**RPL10A (Large ribosomal subunit protein uL1), Oryza sativa**

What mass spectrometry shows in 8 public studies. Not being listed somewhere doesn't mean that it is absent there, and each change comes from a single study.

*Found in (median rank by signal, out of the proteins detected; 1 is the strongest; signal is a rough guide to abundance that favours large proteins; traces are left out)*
- seed	rank 160 of 6000 (1 study)
- shoot	rank 200 of 4300 (1 study)
- cultured cells	rank 160 of 1900 (1 study)
- shoot (Oryza sativa with Rhizoctonia solani)	rank 240 of 4300 (1 study)
- leaf	rank 560 of 6800 (4 studies, 280 to 890)
- seedling	rank 810 of 4200 (1 study)
- leaf (Oryza sativa with Magnaporthe oryzae)	rank 1100 of 1600 (1 study)

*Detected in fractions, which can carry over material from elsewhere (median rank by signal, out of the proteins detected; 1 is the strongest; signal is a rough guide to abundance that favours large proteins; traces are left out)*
- shoot, extracellular vesicles	rank 370 of 3900 (1 study)
- shoot, extracellular vesicles (Oryza sativa with Rhizoctonia solani)	rank 600 of 3300 (1 study)

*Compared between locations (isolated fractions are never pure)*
- Oryza sativa; seed vs leaf: 9.4× higher (n=3)